# Chlorocebus sabaeus MGRN1 Mahogunin ring finger 1

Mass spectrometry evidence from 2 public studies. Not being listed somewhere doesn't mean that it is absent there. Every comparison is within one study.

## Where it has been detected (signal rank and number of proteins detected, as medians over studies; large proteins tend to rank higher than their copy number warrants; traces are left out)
  COS-7 cells — rank 4300 of 7900 (1 study)
  Vero E6 cells — rank 4200 of 6100 (1 study)
  Vero E6 cells (Chlorocebus sabaeus with Severe acute respiratory syndrome coronavirus 2) — rank 4200 of 6100 (1 study)